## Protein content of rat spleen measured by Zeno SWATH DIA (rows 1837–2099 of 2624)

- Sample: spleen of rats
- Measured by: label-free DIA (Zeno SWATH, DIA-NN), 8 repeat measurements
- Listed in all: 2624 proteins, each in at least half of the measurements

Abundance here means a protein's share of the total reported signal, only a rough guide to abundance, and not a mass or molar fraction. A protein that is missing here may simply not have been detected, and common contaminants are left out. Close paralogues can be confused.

Casp6 (Caspase-6) [O35397]: 35 ppm; Ppp1r10 (Serine/threonine-protein phosphatase 1 regulatory subunit 10) [O55000]: 35 ppm; Hspa13 (Heat shock 70 kDa protein 13) [O35162]: 35 ppm; Cadm3 (Cell adhesion molecule 3) [Q1WIM3]: 35 ppm; Ttgn1 (Trans-Golgi network integral membrane protein TGN38) [P19814]: 35 ppm; Akap8 (A-kinase anchor protein 8) [Q63014]: 35 ppm; Tprkb (EKC/KEOPS complex subunit Tprkb) [Q5PQR8]: 35 ppm; Brcc3 (Lys-63-specific deubiquitinase BRCC36) [B2RYM5]: 35 ppm.
Tp53i11 (Tumor protein p53-inducible protein 11) [B3DMA0]: 35 ppm; Rabggtb (Geranylgeranyl transferase type-2 subunit beta) [Q08603]: 35 ppm; Bcl2l1 (Bcl-2-like protein 1) [P53563]: 35 ppm; Zc3hav1 (Zinc finger CCCH-type antiviral protein 1) [Q8K3Y6]: 35 ppm; Nup107 (Nuclear pore complex protein Nup107) [P52590]: 34 ppm; Nup35 (Nucleoporin NUP35) [Q68FY1]: 34 ppm; Agt (Angiotensinogen) [P01015]: 34 ppm; Psmb5 (Proteasome subunit beta type-5) [P28075]: 34 ppm.
Ccdc91 (Coiled-coil domain-containing protein 91) [Q6AY97]: 34 ppm; Ogfr (Opioid growth factor receptor) [Q9QXY4]: 34 ppm; Ppm1h (Protein phosphatase 1H) [Q5M821]: 34 ppm; Thoc1 (THO complex subunit 1) [P59924]: 34 ppm; Mettl26 (Methyltransferase-like 26) [Q497C3]: 34 ppm; Txnrd2 (Thioredoxin reductase 2, mitochondrial) [Q9Z0J5]: 34 ppm; Nudt3 (Diphosphoinositol polyphosphate phosphohydrolase 1) [Q566C7]: 34 ppm; Acat2 (Acetyl-CoA acetyltransferase, cytosolic) [Q5XI22]: 34 ppm.
Pycr2 (Pyrroline-5-carboxylate reductase 2) [Q6AY23]: 34 ppm; Pik3r4 (Phosphoinositide 3-kinase regulatory subunit 4) [P0C0R5]: 34 ppm; Hk2 (Hexokinase-2) [P27881]: 34 ppm; Rab3gap2 (Rab3 GTPase-activating protein non-catalytic subunit) [Q5U1Z0]: 34 ppm; Ctbs (Di-N-acetylchitobiase) [Q01460]: 34 ppm; Tuba3a (Tubulin alpha-3 chain) [Q68FR8]: 34 ppm; Exoc8 (Exocyst complex component 8) [O54924]: 34 ppm; Tm9sf4 (Transmembrane 9 superfamily member 4) [Q4KLL4]: 34 ppm.
Pkn2 (Serine/threonine-protein kinase N2) [O08874]: 33 ppm; F9 (Coagulation factor IX) [P16296]: 33 ppm; Cdc42ep1 (Cdc42 effector protein 1) [A1A5P0]: 33 ppm; Prkag1 (5'-AMP-activated protein kinase subunit gamma-1) [P80385]: 33 ppm; Fdx1 (Adrenodoxin, mitochondrial) [P24483]: 33 ppm; Grk6 (G protein-coupled receptor kinase 6) [P97711]: 33 ppm; Gosr2 (Golgi SNAP receptor complex member 2) [O35165]: 33 ppm; Prrc1 (Protein PRRC1) [Q3T1I4]: 33 ppm.
Prune1 (Exopolyphosphatase PRUNE1) [Q6AYG3]: 33 ppm; Lrrc57 (Leucine-rich repeat-containing protein 57) [Q5FVI3]: 33 ppm; Arl2 (ADP-ribosylation factor-like protein 2) [O08697]: 33 ppm; Yap1 (Transcriptional coactivator YAP1) [Q2EJA0]: 33 ppm; Ece1 (Endothelin-converting enzyme 1) [P42893]: 33 ppm; Rasa1 (Ras GTPase-activating protein 1) [P50904]: 33 ppm; Ubxn11 (UBX domain-containing protein 11) [Q8R512]: 33 ppm; Alas2 (5-aminolevulinate synthase, erythroid-specific, mitochondrial) [Q63147]: 33 ppm.
Tgfbr3 (Transforming growth factor beta receptor type 3) [P26342]: 33 ppm; P20759 (Ig gamma-1 chain C region): 33 ppm; Actl6b (Actin-like protein 6B) [P86173]: 33 ppm; Hsd17b8 ((3R)-3-hydroxyacyl-CoA dehydrogenase) [Q6MGB5]: 33 ppm; Pla2g15 (Lysosomal phospholipase A and acyltransferase) [Q675A5]: 33 ppm; Eif2b2 (Translation initiation factor eIF2B subunit beta) [Q62818]: 33 ppm; Siae (Sialate O-acetylesterase) [P82450]: 33 ppm; Cyp11a1 (Cholesterol side-chain cleavage enzyme, mitochondrial) [P14137]: 33 ppm.
Prkca (Protein kinase C alpha type) [P05696]: 33 ppm; Atp1b3 (Sodium/potassium-transporting ATPase subunit beta-3) [Q63377]: 32 ppm; Mcts1 (Malignant T-cell-amplified sequence 1) [Q4G009]: 32 ppm; Nucks1 (Nuclear ubiquitous casein and cyclin-dependent kinase substrate 1) [Q9EPJ0]: 32 ppm; L1cam (Neural cell adhesion molecule L1) [Q05695]: 32 ppm; Acbd6 (Acyl-CoA-binding domain-containing protein 6) [Q5RJK8]: 32 ppm; Gpsm3 (G-protein-signaling modulator 3) [Q6MG88]: 32 ppm; Ppp3r1 (Calcineurin subunit B type 1) [P63100]: 32 ppm.
Gtpbp4 (GTP-binding protein 4) [Q99P77]: 32 ppm; Tinagl1 (Tubulointerstitial nephritis antigen-like) [Q9EQT5]: 32 ppm; Stxbp5 (Syntaxin-binding protein 5) [Q9WU70]: 32 ppm; Taf9 (Transcription initiation factor TFIID subunit 9) [Q5BKE0]: 32 ppm; Map1b (Microtubule-associated protein 1B) [P15205]: 32 ppm; Gpcpd1 (Glycerophosphocholine phosphodiesterase GPCPD1) [Q80VJ4]: 32 ppm; Aldh1l1 (Cytosolic 10-formyltetrahydrofolate dehydrogenase) [P28037]: 32 ppm; Q5U2Q3 (Ester hydrolase C11orf54 homolog): 32 ppm.
Gnb4 (Guanine nucleotide-binding protein subunit beta-4) [O35353]: 32 ppm; Fam3c (Protein FAM3C) [Q810F4]: 31 ppm; Pcyt1a (Choline-phosphate cytidylyltransferase A) [P19836]: 31 ppm; Csad (Cysteine sulfinic acid decarboxylase) [Q64611]: 31 ppm; Recql (ATP-dependent DNA helicase Q1) [Q6AYJ1]: 31 ppm; Bcar1 (Breast cancer anti-estrogen resistance protein 1) [Q63767]: 31 ppm; Cavin3 (Caveolae-associated protein 3) [Q9Z1H9]: 31 ppm; Q5M951 (UPF0688 protein C1orf174 homolog): 31 ppm.
Mavs (Mitochondrial antiviral-signaling protein) [Q66HG9]: 31 ppm; Akap4 (A-kinase anchor protein 4) [O35774]: 31 ppm; Pde12 (2',5'-phosphodiesterase 12) [Q6AXQ5]: 31 ppm; Acap2 (Arf-GAP with coiled-coil, ANK repeat and PH domain-containing protein 2) [Q5FVC7]: 31 ppm; Ptp4a2 (Protein tyrosine phosphatase type IVA 2) [Q6P9X4]: 31 ppm; Myo5b (Unconventional myosin-Vb) [P70569]: 31 ppm; Necap1 (Adaptin ear-binding coat-associated protein 1) [P69682]: 31 ppm; Prkd2 (Serine/threonine-protein kinase D2) [Q5XIS9]: 31 ppm.
Atp6v0a1 (V-type proton ATPase 116 kDa subunit a 1) [P25286]: 31 ppm; Osbpl1a (Oxysterol-binding protein-related protein 1) [Q8K4M9]: 31 ppm; Becn1 (Beclin-1) [Q91XJ1]: 31 ppm; Kras (GTPase KRas) [P08644]: 31 ppm; Impdh1 (Inosine-5'-monophosphate dehydrogenase 1) [D3ZLZ7]: 31 ppm; Bet1 (BET1 homolog) [Q62896]: 31 ppm; Plcb3 (1-phosphatidylinositol 4,5-bisphosphate phosphodiesterase beta-3) [Q99JE6]: 31 ppm; Poglut1 (Protein O-glucosyltransferase 1) [G3V9D0]: 31 ppm.
Shc1 (SHC-transforming protein 1) [Q5M824]: 31 ppm; Snx17 (Sorting nexin-17) [Q6AYS6]: 31 ppm; Gfap (Glial fibrillary acidic protein) [P47819]: 31 ppm; Hspbp1 (Hsp70-binding protein 1) [Q6IMX7]: 31 ppm; Pip4k2c (Phosphatidylinositol 5-phosphate 4-kinase type-2 gamma) [O88370]: 31 ppm; Afdn (Afadin) [O35889]: 31 ppm; Ephx2 (Bifunctional epoxide hydrolase 2) [P80299]: 31 ppm; Rab3gap1 (Rab3 GTPase-activating protein catalytic subunit) [P69735]: 31 ppm.
Mapk8ip3 (C-Jun-amino-terminal kinase-interacting protein 3) [E9PSK7]: 31 ppm; Man2a1 (Alpha-mannosidase 2) [P28494]: 31 ppm; Uba3 (NEDD8-activating enzyme E1 catalytic subunit) [Q99MI7]: 30 ppm; Psph (Phosphoserine phosphatase) [Q5M819]: 30 ppm; Ube2b (Ubiquitin-conjugating enzyme E2 B) [P63149]: 30 ppm; Alcam (CD166 antigen) [O35112]: 30 ppm; Epb41l1 (Band 4.1-like protein 1) [Q9WTP0]: 30 ppm; Hmgcs1 (Hydroxymethylglutaryl-CoA synthase, cytoplasmic) [P17425]: 30 ppm.
Plrg1 (Pleiotropic regulator 1) [Q9WUC8]: 30 ppm; Snf8 (Vacuolar-sorting protein SNF8) [Q5RK19]: 30 ppm; Sec61a1 (Protein transport protein Sec61 subunit alpha isoform 1) [P61621]: 30 ppm; Vps52 (Vacuolar protein sorting-associated protein 52 homolog) [O55166]: 30 ppm; Cntn4 (Contactin-4) [Q62845]: 30 ppm; Col3a1 (Collagen alpha-1(III) chain) [P13941]: 30 ppm; Eps8 (Epidermal growth factor receptor kinase substrate 8) [F1M3L7]: 30 ppm; Unc45a (Protein unc-45 homolog A) [Q32PZ3]: 30 ppm.
Iws1 (Protein IWS1 homolog) [Q3SWT4]: 30 ppm; Gamt (Guanidinoacetate N-methyltransferase) [P10868]: 30 ppm; Cpsf7 (Cleavage and polyadenylation specificity factor subunit 7) [Q5XI29]: 30 ppm; Pklr (Pyruvate kinase PKLR) [P12928]: 30 ppm; Ric8a (Chaperone Ric-8A) [Q80ZG1]: 30 ppm; Atg7 (Ubiquitin-like modifier-activating enzyme ATG7) [Q641Y5]: 30 ppm; Me1 (NADP-dependent malic enzyme) [P13697]: 30 ppm; Rraga (Ras-related GTP-binding protein A) [Q63486]: 30 ppm.
Cdk2 (Cyclin-dependent kinase 2) [Q63699]: 29 ppm; Cspg4 (Chondroitin sulfate proteoglycan 4) [Q00657]: 29 ppm; Sgf29 (SAGA-associated factor 29) [P0C606]: 29 ppm; Slc25a20 (Mitochondrial carnitine/acylcarnitine carrier protein) [P97521]: 29 ppm; Myo5a (Unconventional myosin-Va) [Q9QYF3]: 29 ppm; Opcml (Opioid-binding protein/cell adhesion molecule) [P32736]: 29 ppm; Acox3 (Peroxisomal acyl-coenzyme A oxidase 3) [Q63448]: 29 ppm; Wbp2 (WW domain-binding protein 2) [Q8R478]: 29 ppm.
Cdk11b (Cyclin-dependent kinase 11B) [P46892]: 29 ppm; Septin12 (Septin-12) [Q4V8G5]: 29 ppm; Gmeb2 (Glucocorticoid modulatory element-binding protein 2) [O88873]: 29 ppm; Nob1 (RNA-binding protein NOB1) [Q6VEU1]: 29 ppm; Cacna2d1 (Voltage-dependent calcium channel subunit alpha-2/delta-1) [P54290]: 29 ppm; Mrpl40 (Large ribosomal subunit protein mL40) [P83565]: 28 ppm; Wdr44 (WD repeat-containing protein 44) [Q9R037]: 28 ppm; Tmem11 (Transmembrane protein 11, mitochondrial) [B0BN86]: 28 ppm.
Ngly1 (Peptide-N(4)-(N-acetyl-beta-glucosaminyl)asparagine amidase) [Q5XI55]: 28 ppm; Akap13 (A-kinase anchor protein 13) [F1M3G7]: 28 ppm; Galns (N-acetylgalactosamine-6-sulfatase) [Q32KJ6]: 28 ppm; Mtmr12 (Myotubularin-related protein 12) [Q5FVM6]: 28 ppm; Hat1 (Histone acetyltransferase type B catalytic subunit) [Q5M939]: 28 ppm; Dohh (Deoxyhypusine hydroxylase) [Q5PPJ4]: 28 ppm; Rnf123 (E3 ubiquitin-protein ligase RNF123) [D3ZXK7]: 28 ppm; Stx5 (Syntaxin-5) [Q08851]: 28 ppm.
Asrgl1 (Isoaspartyl peptidase/L-asparaginase) [Q8VI04]: 28 ppm; Gipc1 (PDZ domain-containing protein GIPC1) [Q9Z254]: 28 ppm; Babam1 (BRISC and BRCA1-A complex member 1) [Q5XIJ6]: 28 ppm; Serpine2 (Glia-derived nexin) [P07092]: 28 ppm; Cadps (Calcium-dependent secretion activator 1) [Q62717]: 28 ppm; Clec2d11 (C-type lectin domain family 2 member D11) [Q0H8B9]: 28 ppm; Gfm1 (Elongation factor G, mitochondrial) [Q07803]: 27 ppm; Mrpl38 (Large ribosomal subunit protein mL38) [Q5PQN9]: 27 ppm.
Fads1 (Acyl-CoA (8-3)-desaturase) [Q920R3]: 27 ppm; Stk3 (Serine/threonine-protein kinase 3) [O54748]: 27 ppm; Renbp (N-acylglucosamine 2-epimerase) [P51607]: 27 ppm; Paip2 (Polyadenylate-binding protein-interacting protein 2) [Q6AXZ0]: 27 ppm; Tssc4 (U5 small nuclear ribonucleoprotein TSSC4) [Q5XIB1]: 27 ppm; Cwc27 (Spliceosome-associated protein CWC27 homolog) [Q5XIB2]: 27 ppm; Clic2 (Chloride intracellular channel protein 2) [Q5M883]: 27 ppm; Ddx25 (ATP-dependent RNA helicase DDX25) [Q9QY16]: 27 ppm.
Dnttip1 (Deoxynucleotidyltransferase terminal-interacting protein 1) [Q91Y53]: 27 ppm; Pclaf (PCNA-associated factor) [Q6RIA2]: 27 ppm; Arfgef1 (Brefeldin A-inhibited guanine nucleotide-exchange protein 1) [D4A631]: 27 ppm; Lamtor3 (Ragulator complex protein LAMTOR3) [Q5U204]: 27 ppm; Nagk (N-acetyl-D-glucosamine kinase) [P81799]: 27 ppm; Scn8a (Sodium channel protein type 8 subunit alpha) [O88420]: 27 ppm; Nat1 (Arylamine N-acetyltransferase 1) [P50297]: 27 ppm; Mfge8 (Lactadherin) [P70490]: 27 ppm.
D2hgdh (D-2-hydroxyglutarate dehydrogenase, mitochondrial) [P84850]: 27 ppm; Wipi2 (WD repeat domain phosphoinositide-interacting protein 2) [Q6AY57]: 27 ppm; Prph (Peripherin) [P21807]: 27 ppm; Iqsec3 (IQ motif and SEC7 domain-containing protein 3) [Q76M68]: 27 ppm; Dynlt1 (Dynein light chain Tctex-type 1) [Q9Z336]: 27 ppm; Custos (Protein CUSTOS) [Q5I034]: 27 ppm; Pccb (Propionyl-CoA carboxylase beta chain, mitochondrial) [P07633]: 27 ppm; Yipf3 (Protein YIPF3) [Q6TUD4]: 27 ppm.
Inppl1 (Phosphatidylinositol 3,4,5-trisphosphate 5-phosphatase 2) [Q9WVR3]: 26 ppm; Xrcc1 (DNA repair protein XRCC1) [Q9ESZ0]: 26 ppm; Wdr18 (WD repeat-containing protein 18) [Q499N3]: 26 ppm; Cbs (Cystathionine beta-synthase) [P32232]: 26 ppm; P4ha1 (Prolyl 4-hydroxylase subunit alpha-1) [P54001]: 26 ppm; Serpina3m (Serine protease inhibitor A3M) [Q63556]: 26 ppm; Pcyt2 (Ethanolamine-phosphate cytidylyltransferase) [O88637]: 26 ppm; Plcb1 (1-phosphatidylinositol 4,5-bisphosphate phosphodiesterase beta-1) [P10687]: 26 ppm.
Tmx2 (Thioredoxin-related transmembrane protein 2) [Q5XIK2]: 26 ppm; Gtpbp1 (GTP-binding protein 1) [D2XV59]: 26 ppm; Baiap2 (BAR/IMD domain-containing adapter protein 2) [Q6GMN2]: 26 ppm; Pxk (PX domain-containing protein kinase-like protein) [Q4FZZ1]: 26 ppm; Unc119 (Protein unc-119 homolog A) [Q62885]: 26 ppm; Scyl1 (N-terminal kinase-like protein) [Q5M9F8]: 26 ppm; Cd93 (Complement component C1q receptor) [Q9ET61]: 26 ppm; Kyat3 (Kynurenine--oxoglutarate transaminase 3) [Q58FK9]: 26 ppm.
Mvd (Diphosphomevalonate decarboxylase) [Q62967]: 26 ppm; Nisch (Nischarin) [Q4G017]: 26 ppm; Slc12a9 (Solute carrier family 12 member 9) [Q66HR0]: 26 ppm; Rwdd4 (RWD domain-containing protein 4) [Q569B7]: 26 ppm; Csnk1a1 (Casein kinase I isoform alpha) [P97633]: 26 ppm; Rmdn3 (Regulator of microtubule dynamics protein 3) [Q66H15]: 26 ppm; Nop16 (Nucleolar protein 16) [Q1RP77]: 26 ppm; Stam2 (Signal transducing adapter molecule 2) [Q5XHY7]: 26 ppm.
Tmlhe (Trimethyllysine dioxygenase, mitochondrial) [Q91ZW6]: 26 ppm; Akr1b7 (Aldo-keto reductase family 1 member B7) [Q5RJP0]: 26 ppm; Gas7 (Growth arrest-specific protein 7) [O55148]: 26 ppm; Bysl (Bystin) [Q80WL2]: 26 ppm; Fabp3 (Fatty acid-binding protein, heart) [P07483]: 26 ppm; Commd5 (COMM domain-containing protein 5) [Q9ERR2]: 26 ppm; Rab43 (Ras-related protein Rab-43) [Q53B90]: 26 ppm; Golga5 (Golgin subfamily A member 5) [Q3ZU82]: 26 ppm.
Bloc1s1 (Biogenesis of lysosome-related organelles complex 1 subunit 1) [D3ZKU7]: 26 ppm; Gzmm (Granzyme M) [Q03238]: 26 ppm; Otc (Ornithine transcarbamylase, mitochondrial) [P00481]: 26 ppm; Dck (Deoxycytidine kinase) [P48769]: 26 ppm; Cd1d (Antigen-presenting glycoprotein CD1d) [Q63493]: 25 ppm; Eif2s3y (Eukaryotic translation initiation factor 2 subunit 3, Y-linked) [C9WPN6]: 25 ppm; Naa25 (N-alpha-acetyltransferase 25, NatB auxiliary subunit) [Q6QI44]: 25 ppm; Cpt2 (Carnitine O-palmitoyltransferase 2, mitochondrial) [P18886]: 25 ppm.
Pdpk1 (3-phosphoinositide-dependent protein kinase 1) [O55173]: 25 ppm; Sytl4 (Synaptotagmin-like protein 4) [Q8VHQ7]: 25 ppm; Prkce (Protein kinase C epsilon type) [P09216]: 25 ppm; Aarsd1 (Alanyl-tRNA editing protein Aarsd1) [Q5XI97]: 25 ppm; Trafd1 (TRAF-type zinc finger domain-containing protein 1) [Q99MM4]: 25 ppm; Dgkz (Diacylglycerol kinase zeta) [O08560]: 25 ppm; Exosc9 (Exosome complex component RRP45) [Q4QR75]: 25 ppm; Tax1bp1 (Tax1-binding protein 1 homolog) [Q66HA4]: 25 ppm.
Bod1 (Biorientation of chromosomes in cell division protein 1) [Q6AYJ2]: 25 ppm; Reep6 (Receptor expression-enhancing protein 6) [Q5XI60]: 25 ppm; Swi5 (DNA repair protein SWI5 homolog) [Q63ZV7]: 25 ppm; Nes (Nestin) [P21263]: 25 ppm; Ndufa5 (NADH dehydrogenase [ubiquinone] 1 alpha subcomplex subunit 5) [Q63362]: 25 ppm; Slc16a1 (Monocarboxylate transporter 1) [P53987]: 25 ppm; Mcrip1 (Mapk-regulated corepressor-interacting protein 1) [B0BN72]: 25 ppm; Os9 (Protein OS-9) [Q5RKH6]: 25 ppm.
Nup155 (Nuclear pore complex protein Nup155) [P37199]: 25 ppm; Golga2 (Golgin subfamily A member 2) [Q62839]: 25 ppm; Sgpl1 (Sphingosine-1-phosphate lyase 1) [Q8CHN6]: 25 ppm; Suox (Sulfite oxidase, mitochondrial) [Q07116]: 25 ppm; As3mt (Arsenite methyltransferase) [Q8VHT6]: 24 ppm; Hopx (Homeodomain-only protein) [Q78ZR5]: 24 ppm; Ppil3 (Peptidyl-prolyl cis-trans isomerase-like 3) [Q812D3]: 24 ppm; Fbxo30 (F-box only protein 30) [Q5XI67]: 24 ppm.
Fam98a (Protein FAM98A) [Q5FWT1]: 24 ppm; Cd200 (OX-2 membrane glycoprotein) [P04218]: 24 ppm; Gnl1 (Guanine nucleotide-binding protein-like 1) [Q6MG06]: 24 ppm; Trappc13 (Trafficking protein particle complex subunit 13) [Q5M887]: 24 ppm; Rnf114 (E3 ubiquitin-protein ligase RNF114) [Q6J2U6]: 24 ppm; Cxxc5 (CXXC-type zinc finger protein 5) [Q5XIQ3]: 24 ppm; Gsk3a (Glycogen synthase kinase-3 alpha) [P18265]: 24 ppm; Unc13d (Protein unc-13 homolog D) [Q9R189]: 24 ppm.
Plcg1 (1-phosphatidylinositol 4,5-bisphosphate phosphodiesterase gamma-1) [P10686]: 24 ppm; Acsl4 (Long-chain-fatty-acid--CoA ligase 4) [O35547]: 24 ppm; Pelo (Protein pelota homolog) [Q5XIP1]: 24 ppm; Rtf2 (Replication termination factor 2) [Q3T1J8]: 24 ppm; Smad2 (Mothers against decapentaplegic homolog 2) [O70436]: 24 ppm; Csrp2 (Cysteine and glycine-rich protein 2) [Q62908]: 24 ppm; Igbp1 (Immunoglobulin-binding protein 1) [O08836]: 24 ppm.